**Homo sapiens ABCA3 Phospholipid-transporting ATPase ABCA3**

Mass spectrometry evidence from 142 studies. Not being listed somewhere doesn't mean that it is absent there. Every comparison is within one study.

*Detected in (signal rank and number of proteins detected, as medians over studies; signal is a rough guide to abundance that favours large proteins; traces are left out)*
- lung alveoli  no. 260 of 1700 (1 study)
- iPSC-derived dopaminergic neurons  no. 850 of 8800 (1 study)
- alveoli  no. 370 of 1400 (1 study)
- D283 Med cells  no. 1200 of 9600 (1 study)
- epithelium overlying fibroblastic foci  no. 750 of 2500 (1 study)
- lung  no. 1300 of 4600 (6 studies, 320 to 2200)
- alveolar type 2 epithelial cells  no. 980 of 2600 (1 study)
- thrombus  no. 1100 of 2300 (1 study)
- MEL202 R625G-DEG cells  no. 2200 of 7900 (1 study)
- metastatic tumor  no. 1200 of 2100 (1 study)
- bronchoalveolar lavage fluid  no. 1400 of 2800 (2 studies, 610 to 2200)
- prefrontal cortex  no. 2700 of 8500 (1 study)
- T47D cells  no. 2300 of 5900 (3 studies, 1900 to 4100)
- kidney endothelial cells  no. 2900 of 8500 (1 study)
- glioblastoma cells  no. 3100 of 8700 (2 studies, 1300 to 4900)
- NCI-H660 cells  no. 3200 of 9500 (1 study)
- TT cells  no. 3100 of 8100 (1 study)
- ARPE-19 cells  no. 3100 of 8300 (1 study)
- lung endothelial cells  no. 3200 of 8500 (1 study)
- Mast97 cells  no. 3300 of 8700 (1 study)
- valve interstitial cells  no. 3100 of 7600 (1 study)
- retinal pigment epithelium  no. 3100 of 7100 (1 study)
- lung tumor  no. 2800 of 5700 (4 studies, 1500 to 4400)
- induced neurons  no. 3300 of 7600 (3 studies, 2600 to 4500)
- MAST109 cells  no. 3600 of 8700 (1 study)
- iPSC-derived neurons  no. 3100 of 6800 (4 studies, 2900 to 3800)
- cortical organoids  no. 3000 of 6100 (1 study)
- aortic endothelial cells  no. 3600 of 8600 (1 study)
- BE(2)-C cells  no. 3300 of 7400 (1 study)
- brain endothelial cells  no. 3600 of 8500 (1 study)
- T-REx-293 cells  no. 3700 of 8900 (1 study)
- RKO cells  no. 3400 of 7300 (1 study)
- K562 cells  no. 3400 of 7500 (4 studies, 2400 to 5000)
- KCNR cells  no. 3700 of 8700 (1 study)
- cardiac endothelial cells  no. 3600 of 8400 (1 study)
- NB1 cells  no. 3600 of 8300 (2 studies, 1800 to 5400)
- umbilical vein endothelial cells  no. 3300 of 6500 (1 study)
- A549-ACE2 cells  no. 3100 of 5700 (1 study)
- liver endothelial cells  no. 3900 of 8400 (1 study)
- renal proximal tubular epithelial cells  no. 3700 of 7500 (1 study)
- renal proximal tubular epithelial cells (Homo sapiens with BK polyomavirus)  no. 3700 of 7500 (1 study)
- blood outgrowth endothelial cells  no. 3900 of 8300 (1 study)
- HUVEC  no. 3700 of 7300 (2 studies)
- dermal microvascular endothelial cells  no. 3500 of 6500 (1 study)
- MDA-MB-231 cells  no. 4000 of 8300 (2 studies, 3900 to 4200)
- MCF7 cells  no. 3900 of 7800 (5 studies, 3000 to 4800)
- cerebral organoids  no. 4000 of 7800 (1 study)
- iPSC-derived neural cells  no. 4100 of 8300 (1 study)
- kidney tubular epithelial cells  no. 4400 of 9200 (1 study)
- BT-549 cells  no. 3900 of 7000 (1 study)
- MCF7 and T47D cells  no. 4000 of 7400 (1 study)
- VCaP cells  no. 3900 of 7100 (1 study)
- KBM-7 cells  no. 4100 of 7500 (1 study)
- HAP1 cells  no. 4100 of 7100 (5 studies, 3000 to 5700)
- OV231 cells  no. 4100 of 7200 (1 study)
- white matter  no. 4000 of 6900 (1 study)
- 22Rv1 cells  no. 4200 of 7300 (1 study)
- PC-3 cells  no. 4500 of 8300 (2 studies, 2700 to 6200)
- A549-hACE2 cells  no. 4300 of 6700 (1 study)
- colorectal tumor  no. 5300 of 10000 (1 study)
- endothelial colony forming cells  no. 4800 of 8300 (1 study)
- proximal tubular epithelial cells  no. 4200 of 6400 (1 study)
- SH-SY5Y cells  no. 5100 of 9000 (4 studies, 4200 to 5800)
- A549-hACE2 cells (Homo sapiens with Severe acute respiratory syndrome coronavirus 2)  no. 4400 of 6700 (1 study)
- A549 cells (Homo sapiens with Influenza A virus)  no. 5000 of 8600 (1 study)
- midbrain organoids  no. 4400 of 6300 (1 study)
- JJN-3 cells  no. 5100 of 8400 (1 study)
- SK-N-BE(2) cells  no. 4800 of 7600 (1 study)
- iPSC-derived endothelial cells  no. 4600 of 6700 (1 study)
- LS180 cells  no. 5900 of 11000 (1 study)
- HEK293 cells  no. 5200 of 8400 (6 studies, 2900 to 6000)
- LP-1 cells  no. 5100 of 8100 (1 study)
- COR-L24 cells  no. 5300 of 8500 (1 study)
- A549 cells  no. 5300 of 8400 (2 studies, 4400 to 6200)
- GSC456 glioblastoma stem cells  no. 4900 of 7000 (1 study)
- LNCaP cells  no. 5600 of 8800 (1 study)
- SU.86.86 cells  no. 5500 of 7900 (1 study)
- prostate cancer cells  no. 6100 of 9600 (1 study)
- 1321N1 cells  no. 6700 of 11000 (1 study)
- iPSC-derived macrophages  no. 6300 of 9100 (1 study)

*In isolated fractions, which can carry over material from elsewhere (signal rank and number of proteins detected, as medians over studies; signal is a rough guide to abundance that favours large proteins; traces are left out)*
- lung, extracellular vesicles  no. 120 of 1800 (1 study)
- HEK293T cells, lysosomes  no. 220 of 2700 (1 study)
- K562 cells, lysosomes  no. 320 of 3700 (1 study)
- A549 cells, late endosomes (Homo sapiens with Influenza A virus)  no. 470 of 7200 (1 study)
- SK-N-BE(2)-C cells, plasma membrane  no. 810 of 4900 (1 study)
- HEK293T cells, extracellular vesicles  no. 590 of 2500 (1 study)
- K562 cells, lysosomal insoluble fraction  no. 810 of 3600 (1 study)
- NGP cells, plasma membrane  no. 1200 of 5500 (1 study)
- A549 cells, early endosomes (Homo sapiens with Influenza A virus)  no. 1500 of 7400 (1 study)
- NBL-S cells, plasma membrane  no. 1400 of 4800 (1 study)
- angular gyrus, sarkosyl-insoluble fraction  no. 1900 of 7500 (1 study)

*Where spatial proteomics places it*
- Golgi apparatus, including endosome and lysosome  HCC827 cells, MCF7 cells, U251 cells
- endoplasmic reticulum (UniProt gives endosome and multivesicular body membrane)  A549 cells

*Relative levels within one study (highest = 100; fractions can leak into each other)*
- biliary tract cancer cell lines 100, kidney cancer cell lines 42, pleura cancer cell lines 39, stomach cancer cell lines 36, down to thyroid cancer cells 11
- BT-549 cells 100, LCC2 cells 81, MCF7 cells 49, SK-BR-3 cells 37, down to HCC70 cells 26
- T47D cells 100, HCC1419 cells 59, MCF7 cells 43, HCC1143 cells 32, down to BT-20 cells 20
- MDA-MB-453 cells 100, BT-549 cells 90, HCC1599 cells 56, HCC2157 cells 49, down to MDA-MB-231 cells 32
- TT cells 100, COR-L24 cells 28, SU.86.86 cells 16, KYSE-270 cells 5
- lung alveoli 100, mature scar 11

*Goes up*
- 22Rv1 prostate cancer cells vs benign RWPE-1 cells, both in MEM [human 22Rv1 prostate cancer cells vs human RWPE-1 benign prostate epithelial cells]: 1.9-fold (n=3)
- gefitinib (48 h) vs untreated, both with control siRNA [human A431 epidermoid carcinoma cells]: 2.7-fold (n=3)
- DZNep vs vehicle, SARS-CoV-2 infected [human A549-ACE2 cells]: quantified only in SARS-CoV-2 DZNep (n=4)
- term vs second trimester gestation [extracellular vesicles isolated from human amniotic fluid]: 12-fold (n=6)
- day 70 vs day 0 of differentiation [human cerebral organoids derived from stem cells]: 2-fold (n=4)
- cortical organoids (IDMA medium) vs undifferentiated iPSCs [10-week cortical organoids differentiated from human induced pluripotent stem cells vs human induced pluripotent stem cells (UCLiOO017-A-1 line)]: quantified only in IDMA organoid (n=3)
- cortical organoids (BrainPhys medium) vs undifferentiated iPSCs [10-week cortical organoids differentiated from human induced pluripotent stem cells vs human induced pluripotent stem cells (UCLiOO017-A-1 line)]: quantified only in BrainPhys organoid (n=3)
- 14 days of differentiation (PBS) vs undifferentiated [human neural stem cells differentiated in culture for 14 days vs human neural stem cells in culture]: 3.1-fold (n=3)
- chloroquine vs untreated [human Hap1 cells]: 1.8-fold (n=2)
- chloroquine vs untreated, both DDI2 knockout [human Hap1 cells]: 1.5-fold (n=2)
- gefitinib-resistant HCC827/GR vs parental HCC827 [human HCC827 lung adenocarcinoma cells]: quantified only in GR resistant (n=3)
- ATPAF1, ATPAF2 and FMC1 triple knockout vs wild type [mitoplasts from human HEK293 cells]: 1.7-fold (n=2)
- chronic heat stress 39 °C for 4 days vs 37 °C, wild type [human HEK293T cells]: 1.6-fold (n=3)
- TSPAN3 overexpression vs CD63 overexpression [extracellular vesicles from human HEK-293T cells]: 2-fold (n=3)
- cPDS vs untreated [human HEK293T cells]: 1.6-fold (n=5)
- DMAC1 knockout vs wild type [human HEK293T cells]: 2.4-fold (n=3)
- NDUFAF4 knockout vs wild type [human HEK293T cells]: 1.8-fold (n=3)
- NDUFB3 knockout vs wild type [human HEK293T cells]: 2-fold (n=3)
- NDUFB10 knockout vs wild type [human HEK293T cells]: 2.4-fold (n=3); this study has 2 more such comparisons
- Ngn2-induced neurons (18 days) vs hiPSCs [human hiPSC-derived Ngn2-induced neurons vs human hiPSCs]: 16-fold (n=2)
- day 2 vs day 0 of neuronal differentiation [H9 human embryonic stem cells differentiating into induced neurons by NGN2 induction]: 2.6-fold (n=2)
- day 4 vs day 0 of neuronal differentiation [H9 human embryonic stem cells differentiating into induced neurons by NGN2 induction]: 3.3-fold (n=2)
- day 6 vs day 0 of neuronal differentiation [H9 human embryonic stem cells differentiating into induced neurons by NGN2 induction]: 5.6-fold (n=2)
- day 8 vs day 0 of neuronal differentiation [H9 human embryonic stem cells differentiating into induced neurons by NGN2 induction]: 5.3-fold (n=2); this study has 2 more such comparisons
- 9 days of differentiation vs undifferentiated iPSCs [human iPSC-derived NGN2-induced glial-free excitatory neurons (igNeurons) differentiated from iPSCs]: quantified only in Day 9 (n=3)
- day 15 vs day 9 of differentiation [human iPSC-derived NGN2-induced glial-free excitatory neurons (igNeurons) differentiated from iPSCs]: 1.6-fold (n=3)
- day 40 neurons vs undifferentiated iPSCs [human iPSC-derived NGN2-induced glial-free excitatory neurons (igNeurons) differentiated from iPSCs]: quantified only in Day 40 (n=3)
- day 7 of neuronal differentiation vs undifferentiated iPSCs [human KOLF2.1J iPSCs differentiated into neurons in culture]: 9.7-fold (n=5)
- day 10 of neuronal differentiation vs undifferentiated iPSCs [human KOLF2.1J iPSCs differentiated into neurons in culture]: 11-fold (n=5)
- day 14 of neuronal differentiation vs undifferentiated iPSCs [human KOLF2.1J iPSCs differentiated into neurons in culture]: 13-fold (n=5)
- day 21 of neuronal differentiation vs undifferentiated iPSCs [human KOLF2.1J iPSCs differentiated into neurons in culture]: 17-fold (n=5)
- day 28 of neuronal differentiation vs undifferentiated iPSCs [human KOLF2.1J iPSCs differentiated into neurons in culture]: 17-fold (n=5)
- day 5 vs day 3 of doxycycline-induced NGN3 differentiation [human NGN3-inducible iPSC-derived neurons (NGN3m line) differentiated in culture]: quantified only in Day 5 (n=3)
- ruxolitinib vs untreated, both in hypoxia (1% O2) [mitochondria isolated from human MCF-7 cells]: 2.8-fold
- long-term estrogen-deprived (LTED) cells in their own estrogen-free medium vs parental cells in normal medium [human MCF7 breast cancer cells]: 1.6-fold (n=3)
- long-term estrogen deprivation vs parental regular medium [human MCF7 breast cancer cells]: 1.9-fold (n=3)
- DOT1L inhibitor plus EZH2 inhibitor vs DMSO [human OCI-Ly18 diffuse large B cell lymphoma cells]: 2.5-fold (n=4)
- RMC-7977 (168 h) vs DMSO [human PANC-1 pancreatic cancer cells]: 2.3-fold (n=3)
- 5 uM brequinar (24 h) vs DMSO [human PaTu-8988T pancreatic cancer cells]: 1.3-fold (n=3)
- 10 µM TBBPS vs DMSO (8 days) [in vitro differentiated human SGBS adipocytes]: 1.7-fold (n=4)
- 10 µM TCBPA vs DMSO (8 days) [in vitro differentiated human SGBS adipocytes]: 1.5-fold (n=4)
- differentiated vs undifferentiated, wild type [human SH-SY5Y neuroblastoma cells]: 2.1-fold (n=3)
- FT671 vs DMSO, undifferentiated [human SH-SY5Y neuroblastoma cells]: quantified only in Undiff FT671 (n=3)
- retinoic acid in 10% FBS for 6 days vs undifferentiated [human SH-SY5Y neuroblastoma cells]: 1.6-fold (n=3)
- differentiation for 10 days vs undifferentiated, wild type [human SH-SY5Y neuroblastoma cells]: 2-fold (n=3)

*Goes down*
- influenza A virus infection (18 h) vs mock [human A549 cells]: 1.7-fold (n=3)
- TSPAN2 overexpression vs CD63 overexpression [extracellular vesicles from human HEK-293T cells]: quantified only in CD63 (n=3)
- ATP6V1E1 knockdown vs non-targeting control [lysosomes isolated by Lyso-IP from human K562 CRISPRi cells (total lysosomal extract)]: 1.6-fold (n=3)
- idiopathic pulmonary fibrosis vs control [lung tissue biopsies from adult patients]: 1.9-fold (n=11)
- lung tumor vs normal tumor-adjacent tissue [lung tissue of non-small cell lung cancer patients]: 4.6-fold (n=25)
- idiopathic pulmonary fibrosis vs non-ILD control [soluble protein fraction of human lung tissue]: 10-fold (n=5)
- CL1-5 cell line vs CL1-0 cell line [membrane proteins from human lung adenocarcinoma cell lines]: 12-fold (n=3)
- squamous cell carcinoma vs adenocarcinoma [early-stage non-small cell lung cancer tumours]: 1.4-fold (n=32)
- large cell carcinoma vs adenocarcinoma [early-stage non-small cell lung cancer tumours]: 1.4-fold (n=22)
- compound T (48 h) vs DMSO [human PC3 cells]: 1.5-fold (n=3)
- 12 h after enzymatic dissociation vs undissociated monolayer [human induced pluripotent stem cell-derived retinal pigment epithelium monolayers]: 1.4-fold (n=3)
- 48 h after enzymatic dissociation vs undissociated monolayer [human induced pluripotent stem cell-derived retinal pigment epithelium monolayers]: 1.5-fold (n=3)

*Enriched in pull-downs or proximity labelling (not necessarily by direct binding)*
- HA-SARS-CoV-2 ORF3 pull-down vs control pull-down [anti-HA pull-downs from human A549 cells expressing HA-tagged viral proteins]: 3.1-fold (n=4)
- 3xFLAG-AMBRA1 pull-down vs 3xFLAG alone, both with pevonedistat [anti-FLAG pull-downs from human BT-12 atypical teratoid rhabdoid tumor cells]: quantified only in BT12 AMBRA1 inhibitor (n=5)
- 3xFLAG-AMBRA1 pull-down vs 3xFLAG alone, both with pevonedistat [anti-FLAG pull-downs from human BT-16 atypical teratoid rhabdoid tumor cells]: 3.4-fold (n=5)
- 3xFLAG-AMBRA1 pull-down vs 3xFLAG alone, both with pevonedistat [anti-FLAG pull-downs from human CHLA-266 atypical teratoid rhabdoid tumor cells]: 2.3-fold (n=5)
- TurboID-NUDT5 vs TurboID-GFP [streptavidin pull-downs from human HEK293 Flp-In cells expressing doxycycline-induced TurboID-NUDT5, grown with adenosine and biotin vs streptavidin pull-downs from human HEK293 Flp-In cells expressing doxycycline-induced TurboID-GFP, grown with adenosine and biotin]: 3-fold (n=3)
- TMEM192-3xHA vs TMEM192-2xFLAG IP, in parental cells [lysosome immunoprecipitations from human 293T cells expressing tagged TMEM192]: quantified only in PAR HA LysoIP (n=4)
- TMEM192-3xHA vs TMEM192-2xFLAG IP, in TECPR2 mutant cells [lysosome immunoprecipitations from human 293T cells expressing tagged TMEM192]: quantified only in MUT HA LysoIP (n=4)
- mEGFP-SEC22B pull-down vs mEGFP alone pull-down [GFP-Trap pull-downs from lentivirally transduced human HUVECs]: quantified only in SEC22B-GFP (n=3)
- endocytosed biotinylated capture vs control capture, hypoxia [streptavidin pull-downs from patient-derived glioblastoma culture U3017MG]: 6.6-fold (n=3)

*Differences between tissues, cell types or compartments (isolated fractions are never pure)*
- late vs early endosomes, infected without amphotericin B [Homo sapiens A549 cells]: 4.7-fold higher (n=3)
- epithelium overlying fibroblastic foci vs IPF alveoli [laser-capture microdissected formalin-fixed lung tissue from humans]: 4.2-fold lower (n=11)
- fibroblastic focus vs adjacent alveoli [Homo sapiens]: 43-fold lower (n=6)
- fibroblastic foci vs IPF alveoli [laser-capture microdissected formalin-fixed lung tissue from humans]: 35-fold lower (n=12)
- HUVECs vs iPSCs [Homo sapiens]: 5.8-fold higher (n=3)
- blood vessels vs alveoli [laser-microdissected formalin-fixed paraffin-embedded lung sections from people with idiopathic pulmonary fibrosis]: 2.7-fold lower (n=3)